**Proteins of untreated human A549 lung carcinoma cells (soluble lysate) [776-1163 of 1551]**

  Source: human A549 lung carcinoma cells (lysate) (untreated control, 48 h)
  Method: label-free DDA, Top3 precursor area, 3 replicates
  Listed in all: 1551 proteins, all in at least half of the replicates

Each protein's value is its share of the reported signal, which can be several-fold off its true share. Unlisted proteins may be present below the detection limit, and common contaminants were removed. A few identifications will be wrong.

rank	gene	description	abundance (ppm)
776	SUPT5H	Transcription elongation factor SPT5	94
777	ZNF428	Zinc finger protein 428	93
778	EPB41L1	Band 4.1-like protein 1	93
779	HLA-B	HLA class I histocompatibility antigen, B alpha chain	93
780	SYNCRIP	Heterogeneous nuclear ribonucleoprotein Q	92
781	CRIP2	Cysteine-rich protein 2	92
782	AP2B1	AP-2 complex subunit beta	92
783	NUDC	Nuclear migration protein nudC	91
784	PDAP1	28 kDa heat- and acid-stable phosphoprotein	91
785	ARPC1B	Actin-related protein 2/3 complex subunit 1B	91
786	MET	Hepatocyte growth factor receptor	90
787	LAMC2	Laminin subunit gamma-2	90
788	CYCS	Cytochrome c	90
789	COX4I1	Cytochrome c oxidase subunit 4 isoform 1, mitochondrial	90
790	CHORDC1	Cysteine and histidine-rich domain-containing protein 1	90
791	PSMD11	26S proteasome non-ATPase regulatory subunit 11	90
792	LARP1	La-related protein 1	89
793	APOL2	Apolipoprotein L2	89
794	PTPN12	Tyrosine-protein phosphatase non-receptor type 12	89
795	SRI	Sorcin	89
796	EPN1	Epsin-1	88
797	PAF1	RNA polymerase II-associated factor 1 homolog	88
798	NOP2	28S rRNA (cytosine(4447)-C(5))-methyltransferase	88
799	ZPR1	Zinc finger protein ZPR1	88
800	GATD3B	Glutamine amidotransferase-like class 1 domain-containing protein 3B, mitochondrial	88
801	YWHAH	14-3-3 protein eta	88
802	PPP4R3A	Serine/threonine-protein phosphatase 4 regulatory subunit 3A	88
803	LUC7L3	Luc7-like protein 3	87
804	EIF4E	Eukaryotic translation initiation factor 4E	87
805	GCLC	Glutamate--cysteine ligase catalytic subunit	87
806	YAP1	Transcriptional coactivator YAP1	86
807	PRPF40A	Pre-mRNA-processing factor 40 homolog A	86
808	RAP2B	Ras-related protein Rap-2b	86
809	SSRP1	FACT complex subunit SSRP1	86
810	MAPRE1	Microtubule-associated protein RP/EB family member 1	85
811	ANXA3	Annexin A3	84
812	PHAX	Phosphorylated adapter RNA export protein	84
813	DFFA	DNA fragmentation factor subunit alpha	84
814	MIEN1	Migration and invasion enhancer 1	84
815	NPM3	Nucleoplasmin-3	83
816	DHX9	ATP-dependent RNA helicase A	83
817	PSMD3	26S proteasome non-ATPase regulatory subunit 3	83
818	ZC3H15	Zinc finger CCCH domain-containing protein 15	82
819	EIF4A3	Eukaryotic initiation factor 4A-III	82
820	FSTL1	Follistatin-related protein 1	82
821	PSMD13	26S proteasome non-ATPase regulatory subunit 13	81
822	PXN	Paxillin	80
823	TPM3	Tropomyosin alpha-3 chain	80
824	ADAM17	Disintegrin and metalloproteinase domain-containing protein 17	80
825	RPS10	Small ribosomal subunit protein eS10	80
826	ANTXR1	Anthrax toxin receptor 1	80
827	PNPO	Pyridoxine-5'-phosphate oxidase	80
828	HNRNPC	Heterogeneous nuclear ribonucleoproteins C1/C2	80
829	DNAJC2	DnaJ homolog subfamily C member 2	79
830	TGM2	Protein-glutamine gamma-glutamyltransferase 2	79
831	ARFGAP2	ADP-ribosylation factor GTPase-activating protein 2	79
832	LMCD1	LIM and cysteine-rich domains protein 1	79
833	AK2	Adenylate kinase 2, mitochondrial	79
834	ACADVL	Very long-chain specific acyl-CoA dehydrogenase, mitochondrial	79
835	PSMD12	26S proteasome non-ATPase regulatory subunit 12	79
836	IGF2BP1	Insulin-like growth factor 2 mRNA-binding protein 1	78
837	UGP2	UTP--glucose-1-phosphate uridylyltransferase	78
838	FHL2	Four and a half LIM domains protein 2	78
839	PPP4R2	Serine/threonine-protein phosphatase 4 regulatory subunit 2	78
840	PARP1	Poly [ADP-ribose] polymerase 1	77
841	NNMT	Nicotinamide N-methyltransferase	77
842	NARS1	Asparagine--tRNA ligase, cytoplasmic	77
843	LDLR	Low-density lipoprotein receptor	77
844	NRCAM	Neuronal cell adhesion molecule	77
845	RBM8A	RNA-binding protein 8A	77
846	WDR77	Methylosome protein WDR77	77
847	HINT2	Adenosine 5'-monophosphoramidase HINT2	77
848	ELOC	Elongin-C	76
849	LEO1	RNA polymerase-associated protein LEO1	76
850	GCLM	Glutamate--cysteine ligase regulatory subunit	76
851	RNPEP	Aminopeptidase B	76
852	TCERG1	Transcription elongation regulator 1	75
853	ARL6IP4	ADP-ribosylation factor-like protein 6-interacting protein 4	75
854	GARS1	Glycine--tRNA ligase	75
855	BTF3L4	Transcription factor BTF3 homolog 4	75
856	RBM10	RNA-binding protein 10	75
857	NSUN2	RNA cytosine C(5)-methyltransferase NSUN2	75
858	PUM2	Pumilio homolog 2	75
859	NAGK	N-acetyl-D-glucosamine kinase	75
860	RAB1A	Ras-related protein Rab-1A	74
861	TOP1	DNA topoisomerase 1	74
862	ARHGAP1	Rho GTPase-activating protein 1	74
863	PLOD3	Multifunctional procollagen lysine hydroxylase and glycosyltransferase LH3	74
864	EIF3G	Eukaryotic translation initiation factor 3 subunit G	73
865	FDPS	Farnesyl pyrophosphate synthase	73
866	PPM1A	Protein phosphatase 1A	73
867	VDAC3	Non-selective voltage-gated ion channel VDAC3	73
868	NAA10	N-alpha-acetyltransferase 10	72
869	GLRX	Glutaredoxin-1	72
870	MRPS31	Small ribosomal subunit protein mS31	72
871	CRKL	Crk-like protein	72
872	TPD52	Tumor protein D52	72
873	PCYT1A	Choline-phosphate cytidylyltransferase A	72
874	ILF2	Interleukin enhancer-binding factor 2	72
875	NUP98	Nuclear pore complex protein Nup98-Nup96	71
876	HSD17B10	3-hydroxyacyl-CoA dehydrogenase type-2	71
877	PDHB	Pyruvate dehydrogenase E1 component subunit beta, mitochondrial	71
878	HDLBP	Vigilin	71
879	DDX42	ATP-dependent RNA helicase DDX42	71
880	GMPS	GMP synthase [glutamine-hydrolyzing]	71
881	FEN1	Flap endonuclease 1	71
882	EPS8L2	Epidermal growth factor receptor kinase substrate 8-like protein 2	70
883	NIBAN2	Protein Niban 2	70
884	SCARB2	Lysosome membrane protein 2	70
885	POF1B	Protein POF1B	70
886	PCMT1	Protein-L-isoaspartate(D-aspartate) O-methyltransferase	70
887	STAU1	Double-stranded RNA-binding protein Staufen homolog 1	70
888	BCAM	Basal cell adhesion molecule	70
889	RPL13AP3	Putative ribosomal protein uL13-like	69
890	HEBP1	Heme-binding protein 1	69
891	BOD1L1	Biorientation of chromosomes in cell division protein 1-like 1	69
892	ACOT9	Acyl-coenzyme A thioesterase 9, mitochondrial	69
893	ACBD5	Acyl-CoA-binding domain-containing protein 5	69
894	EIF3F	Eukaryotic translation initiation factor 3 subunit F	69
895	IARS2	Isoleucine--tRNA ligase, mitochondrial	69
896	ACAA2	3-ketoacyl-CoA thiolase, mitochondrial	68
897	TMX1	Thioredoxin-related transmembrane protein 1	67
898	GFPT1	Glutamine--fructose-6-phosphate aminotransferase [isomerizing] 1	67
899	RRM1	Ribonucleoside-diphosphate reductase large subunit	67
900	API5	Apoptosis inhibitor 5	67
901	SETD7	Histone-lysine N-methyltransferase SETD7	66
902	EIF3H	Eukaryotic translation initiation factor 3 subunit H	66
903	HIBADH	3-hydroxyisobutyrate dehydrogenase, mitochondrial	66
904	PBXIP1	Pre-B-cell leukemia transcription factor-interacting protein 1	65
905	NPLOC4	Nuclear protein localization protein 4 homolog	65
906	FN1	Fibronectin	65
907	EPHB2	Ephrin type-B receptor 2	65
908	ITGA2	Integrin alpha-2	64
909	GSN	Gelsolin	64
910	GCSH	Glycine cleavage system H protein, mitochondrial	64
911	BOD1	Biorientation of chromosomes in cell division protein 1	64
912	AP2A1	AP-2 complex subunit alpha-1	64
913	PPT1	Palmitoyl-protein thioesterase 1	63
914	EIF5B	Eukaryotic translation initiation factor 5B	63
915	STAT1	Signal transducer and activator of transcription 1-alpha/beta	63
916	F11R	Junctional adhesion molecule A	63
917	PSMB4	Proteasome subunit beta type-4	63
918	PAK2	Serine/threonine-protein kinase PAK 2	63
919	COPB1	Coatomer subunit beta	62
920	XRN2	5'-3' exoribonuclease 2	62
921	NCAPH	Condensin complex subunit 2	62
922	CARS1	Cysteine--tRNA ligase, cytoplasmic	62
923	FH	Fumarate hydratase, mitochondrial	62
924	HK1	Hexokinase-1	62
925	GIGYF2	GRB10-interacting GYF protein 2	61
926	NELFE	Negative elongation factor E	61
927	VPS26A	Vacuolar protein sorting-associated protein 26A	61
928	COPB2	Coatomer subunit beta'	61
929	HSD17B12	Very-long-chain 3-oxoacyl-CoA reductase	61
930	RECQL	ATP-dependent DNA helicase Q1	60
931	HAGH	Hydroxyacylglutathione hydrolase, mitochondrial	60
932	IGFBP7	Insulin-like growth factor-binding protein 7	59
933	USO1	General vesicular transport factor p115	59
934	ATP1B1	Sodium/potassium-transporting ATPase subunit beta-1	59
935	ATL3	Atlastin-3	59
936	MATR3	Matrin-3	58
937	RBM27	RNA-binding protein 27	58
938	SH3GL1	Endophilin-A2	58
939	ATOX1	Copper transport protein ATOX1	57
940	EPS15L1	Epidermal growth factor receptor substrate 15-like 1	57
941	DDX1	ATP-dependent RNA helicase DDX1	57
942	GTF2F1	General transcription factor IIF subunit 1	57
943	CAPN1	Calpain-1 catalytic subunit	57
944	ATP6V1A	V-type proton ATPase catalytic subunit A	56
945	MCM2	DNA replication licensing factor MCM2	56
946	PSME1	Proteasome activator complex subunit 1	56
947	LOXL2	Lysyl oxidase homolog 2	56
948	ZNF830	Zinc finger protein 830	56
949	SF3A1	Splicing factor 3A subunit 1	56
950	UBQLN4	Ubiquilin-4	55
951	SNRPD3	Small nuclear ribonucleoprotein Sm D3	55
952	GTF2I	General transcription factor II-I	55
953	GALNS	N-acetylgalactosamine-6-sulfatase	55
954	VPS29	Vacuolar protein sorting-associated protein 29	55
955	SNX3	Sorting nexin-3	55
956	TMED7	Transmembrane emp24 domain-containing protein 7	55
957	SEC31A	Protein transport protein Sec31A	55
958	DPP3	Dipeptidyl peptidase 3	55
959	PON2	Serum paraoxonase/arylesterase 2	54
960	IRF2BP2	Interferon regulatory factor 2-binding protein 2	54
961	ACTR1A	Alpha-centractin	54
962	SEPTIN8	Septin-8	54
963	MAT2B	Methionine adenosyltransferase 2 subunit beta	54
964	PSMD14	26S proteasome non-ATPase regulatory subunit 14	53
965	MAGED2	Melanoma-associated antigen D2	53
966	PTPRJ	Receptor-type tyrosine-protein phosphatase eta	53
967	COPG1	Coatomer subunit gamma-1	53
968	HNRNPH3	Heterogeneous nuclear ribonucleoprotein H3	53
969	MRPL12	Large ribosomal subunit protein bL12m	53
970	ETHE1	Persulfide dioxygenase ETHE1, mitochondrial	53
971	ACAT1	Acetyl-CoA acetyltransferase, mitochondrial	53
972	ACP1	Low molecular weight phosphotyrosine protein phosphatase	53
973	OTUB1	Ubiquitin thioesterase OTUB1	53
974	PDHA1	Pyruvate dehydrogenase E1 component subunit alpha, somatic form, mitochondrial	52
975	SEC61B	Protein transport protein Sec61 subunit beta	52
976	FKBP9	Peptidyl-prolyl cis-trans isomerase FKBP9	52
977	EIF3L	Eukaryotic translation initiation factor 3 subunit L	52
978	RBM39	RNA-binding protein 39	52
979	PRMT5	Protein arginine N-methyltransferase 5	52
980	ADH5	Alcohol dehydrogenase class-3	52
981	NUP62	Nuclear pore glycoprotein p62	51
982	ADGRG6	Adhesion G-protein coupled receptor G6	51
983	HSD17B4	Peroxisomal multifunctional enzyme type 2	51
984	RPL18A	Large ribosomal subunit protein eL20	51
985	APEH	Acylamino-acid-releasing enzyme	51
986	BAX	Apoptosis regulator BAX	51
987	FCHO2	F-BAR domain only protein 2	51
988	IDH2	Isocitrate dehydrogenase [NADP], mitochondrial	51
989	XPO1	Exportin-1	50
990	CLPX	ATP-dependent clpX-like chaperone, mitochondrial	50
991	GSS	Glutathione synthetase	50
992	VPS4B	Vacuolar protein sorting-associated protein 4B	50
993	ALDH3A2	Aldehyde dehydrogenase family 3 member A2	50
994	ARPC2	Actin-related protein 2/3 complex subunit 2	50
995	MPST	3-mercaptopyruvate sulfurtransferase	50
996	MAP7D1	MAP7 domain-containing protein 1	50
997	PSMD1	26S proteasome non-ATPase regulatory subunit 1	50
998	ARPC4	Actin-related protein 2/3 complex subunit 4	50
999	CDK11A	Cyclin-dependent kinase 11A	50
1000	MLPH	Melanophilin	50
1001	BLVRA	Biliverdin reductase A	49
1002	TARDBP	TAR DNA-binding protein 43	49
1003	CORO1C	Coronin-1C	49
1004	PITPNB	Phosphatidylinositol transfer protein beta isoform	49
1005	GM2A	Ganglioside GM2 activator	49
1006	EIF1AD	Probable RNA-binding protein EIF1AD	49
1007	RAB7A	Ras-related protein Rab-7a	49
1008	CCDC9	Coiled-coil domain-containing protein 9	49
1009	TPD52L1	Tumor protein D53	49
1010	JUP	Junction plakoglobin	48
1011	MTUS1	Microtubule-associated tumor suppressor 1	48
1012	MCM6	DNA replication licensing factor MCM6	48
1013	NTPCR	Cancer-related nucleoside-triphosphatase	48
1014	VAPB	Vesicle-associated membrane protein-associated protein B/C	48
1015	ERGIC1	Endoplasmic reticulum-Golgi intermediate compartment protein 1	48
1016	PNP	Purine nucleoside phosphorylase	48
1017	BIN1	Myc box-dependent-interacting protein 1	48
1018	SUCLG1	Succinate--CoA ligase [ADP/GDP-forming] subunit alpha, mitochondrial	48
1019	RANBP1	Ran-specific GTPase-activating protein	48
1020	ALDH7A1	Alpha-aminoadipic semialdehyde dehydrogenase	47
1021	CZIB	CXXC motif containing zinc binding protein	47
1022	ABI1	Abl interactor 1	47
1023	ZNF207	BUB3-interacting and GLEBS motif-containing protein ZNF207	47
1024	ARPIN	Arpin	47
1025	ASAH1	Acid ceramidase	47
1026	HEXB	Beta-hexosaminidase subunit beta	47
1027	DYNC1LI1	Cytoplasmic dynein 1 light intermediate chain 1	47
1028	DENR	Density-regulated protein	47
1029	HLA-H	Putative HLA class I histocompatibility antigen, alpha chain H	47
1030	SCRIB	Protein scribble homolog	46
1031	EFL1	Elongation factor-like GTPase 1	46
1032	DBN1	Drebrin	46
1033	PRKAR2A	cAMP-dependent protein kinase type II-alpha regulatory subunit	46
1034	CDC5L	Cell division cycle 5-like protein	46
1035	DHFR	Dihydrofolate reductase	45
1036	RDX	Radixin	45
1037	PLPBP	Pyridoxal phosphate homeostasis protein	45
1038	SLC25A6	ADP/ATP translocase 3	45
1039	CFL2	Cofilin-2	45
1040	ACTR2	Actin-related protein 2	45
1041	SMARCE1	SWI/SNF-related matrix-associated actin-dependent regulator of chromatin subfamily E member 1	45
1042	SRP9	Signal recognition particle 9 kDa protein	44
1043	GNB1	Guanine nucleotide-binding protein G(I)/G(S)/G(T) subunit beta-1	44
1044	EDF1	Endothelial differentiation-related factor 1	44
1045	CCDC47	PAT complex subunit CCDC47	44
1046	AK3	GTP:AMP phosphotransferase AK3, mitochondrial	44
1047	ADAM10	Disintegrin and metalloproteinase domain-containing protein 10	43
1048	NUMA1	Nuclear mitotic apparatus protein 1	43
1049	AAMDC	Mth938 domain-containing protein	43
1050	RANGAP1	Ran GTPase-activating protein 1	43
1051	ITPA	Inosine triphosphate pyrophosphatase	43
1052	GIT1	ARF GTPase-activating protein GIT1	42
1053	TAF15	TATA-binding protein-associated factor 2N	42
1054	AXL	Tyrosine-protein kinase receptor UFO	42
1055	PPID	Peptidyl-prolyl cis-trans isomerase D	42
1056	SEC24C	Protein transport protein Sec24C	42
1057	NAA15	N-alpha-acetyltransferase 15, NatA auxiliary subunit	42
1058	TPP2	Tripeptidyl-peptidase 2	42
1059	RTCB	RNA-splicing ligase RtcB homolog	42
1060	HM13	Signal peptide peptidase	42
1061	DYNC1LI2	Cytoplasmic dynein 1 light intermediate chain 2	42
1062	IARS1	Isoleucine--tRNA ligase, cytoplasmic	42
1063	DDX19B	ATP-dependent RNA helicase DDX19B	41
1064	SQOR	Sulfide:quinone oxidoreductase, mitochondrial	41
1065	H2BC18	Histone H2B type 2-F	41
1066	FARSA	Phenylalanine--tRNA ligase alpha subunit	41
1067	CNPY2	Protein canopy homolog 2	41
1068	DNASE2	Deoxyribonuclease-2-alpha	41
1069	PPP1CB	Serine/threonine-protein phosphatase PP1-beta catalytic subunit	41
1070	LMO7	LIM domain only protein 7	40
1071	GRHPR	Glyoxylate reductase/hydroxypyruvate reductase	40
1072	PGLS	6-phosphogluconolactonase	40
1073	EIF2A	Eukaryotic translation initiation factor 2A	40
1074	RPL32	Large ribosomal subunit protein eL32	40
1075	GNB2	Guanine nucleotide-binding protein G(I)/G(S)/G(T) subunit beta-2	40
1076	SMNDC1	Survival of motor neuron-related-splicing factor 30	40
1077	PDXK	Pyridoxal kinase	40
1078	POLR1C	DNA-directed RNA polymerases I and III subunit RPAC1	39
1079	LONP1	Lon protease homolog, mitochondrial	39
1080	VPS35	Vacuolar protein sorting-associated protein 35	39
1081	DKK1	Dickkopf-related protein 1	39
1082	PRPF8	Pre-mRNA-processing-splicing factor 8	39
1083	SERPINB1	Leukocyte elastase inhibitor	39
1084	PPIE	Peptidyl-prolyl cis-trans isomerase E	39
1085	EHD4	EH domain-containing protein 4	38
1086	PHF5A	PHD finger-like domain-containing protein 5A	38
1087	CS	Citrate synthase, mitochondrial	38
1088	TUBB2B	Tubulin beta-2B chain	38
1089	TIPRL	TIP41-like protein	38
1090	RFC2	Replication factor C subunit 2	37
1091	IDH3B	Isocitrate dehydrogenase [NAD] subunit beta, mitochondrial	37
1092	PSIP1	PC4 and SFRS1-interacting protein	37
1093	RPS27	Small ribosomal subunit protein eS27	37
1094	PAFAH1B2	Platelet-activating factor acetylhydrolase IB subunit alpha2	37
1095	LAMA5	Laminin subunit alpha-5	37
1096	EFTUD2	116 kDa U5 small nuclear ribonucleoprotein component	37
1097	ECHS1	Enoyl-CoA hydratase, mitochondrial	37
1098	DDOST	Dolichyl-diphosphooligosaccharide--protein glycosyltransferase 48 kDa subunit	37
1099	LGALS3BP	Galectin-3-binding protein	37
1100	SERPINH1	Serpin H1	37
1101	AGRN	Agrin	37
1102	CORO1B	Coronin-1B	37
1103	SEC13	Protein SEC13 homolog	37
1104	PROSER2	Proline and serine-rich protein 2	36
1105	ATP6V1B2	V-type proton ATPase subunit B, brain isoform	36
1106	HSPA4L	Heat shock 70 kDa protein 4L	36
1107	RAB2A	Ras-related protein Rab-2A	36
1108	FCGBP	IgGFc-binding protein	35
1109	CIAO1	Probable cytosolic iron-sulfur protein assembly protein CIAO1	35
1110	H4C1	Histone H4	35
1111	FTH1	Ferritin heavy chain	35
1112	NOPCHAP1	NOP protein chaperone 1	35
1113	ARFIP1	Arfaptin-1	35
1114	KLC2	Kinesin light chain 2	35
1115	NECTIN2	Nectin-2	35
1116	GNAS	Guanine nucleotide-binding protein G(s) subunit alpha isoforms XLas	35
1117	CNTN1	Contactin-1	35
1118	USP7	Ubiquitin carboxyl-terminal hydrolase 7	35
1119	SRP72	Signal recognition particle subunit SRP72	35
1120	STAM	Signal transducing adapter molecule 1	35
1121	GDI1	Rab GDP dissociation inhibitor alpha	35
1122	SIRPA	Tyrosine-protein phosphatase non-receptor type substrate 1	34
1123	IGFBP6	Insulin-like growth factor-binding protein 6	34
1124	SORD	Sorbitol dehydrogenase	34
1125	PGP	Glycerol-3-phosphate phosphatase	34
1126	TST	Thiosulfate sulfurtransferase	34
1127	FDX1	Adrenodoxin, mitochondrial	34
1128	LGMN	Legumain	34
1129	QSOX1	Sulfhydryl oxidase 1	34
1130	ADSS2	Adenylosuccinate synthetase isozyme 2	34
1131	ACSL3	Fatty acid CoA ligase Acsl3	34
1132	MKI67	Proliferation marker protein Ki-67	33
1133	SEPHS1	Selenide, water dikinase 1	33
1134	CD47	Leukocyte surface antigen CD47	33
1135	PIH1D1	PIH1 domain-containing protein 1	33
1136	NIT2	Omega-amidase NIT2	33
1137	PTPRF	Receptor-type tyrosine-protein phosphatase F	33
1138	EIF2AK2	Interferon-induced, double-stranded RNA-activated protein kinase	33
1139	NOMO2	BOS complex subunit NOMO2	33
1140	SRP68	Signal recognition particle subunit SRP68	33
1141	CDK9	Cyclin-dependent kinase 9	32
1142	RPL23	Large ribosomal subunit protein uL14	32
1143	LTBP3	Latent-transforming growth factor beta-binding protein 3	32
1144	NDUFV1	NADH dehydrogenase [ubiquinone] flavoprotein 1, mitochondrial	32
1145	DDX6	Probable ATP-dependent RNA helicase DDX6	32
1146	ARF4	ADP-ribosylation factor 4	32
1147	ARL8B	ADP-ribosylation factor-like protein 8B	32
1148	PSME3IP1	PSME3-interacting protein	31
1149	DNM1L	Dynamin-1-like protein	31
1150	SRC	Proto-oncogene tyrosine-protein kinase Src	31
1151	SDHA	Succinate dehydrogenase [ubiquinone] flavoprotein subunit, mitochondrial	31
1152	IGF2R	Cation-independent mannose-6-phosphate receptor	31
1153	DAZAP1	DAZ-associated protein 1	31
1154	RANBP3	Ran-binding protein 3	31
1155	IKBIP	Inhibitor of nuclear factor kappa-B kinase-interacting protein	31
1156	DHX15	ATP-dependent RNA helicase DHX15	31
1157	SERPINB6	Serpin B6	31
1158	H3-3A	Histone H3.3	31
1159	NUP54	Nucleoporin p54	31
1160	HIBCH	3-hydroxyisobutyryl-CoA hydrolase, mitochondrial	31
1161	ESD	S-formylglutathione hydrolase	31
1162	RPL7A	Large ribosomal subunit protein eL8	30
1163	AKR1D1	Aldo-keto reductase family 1 member D1	30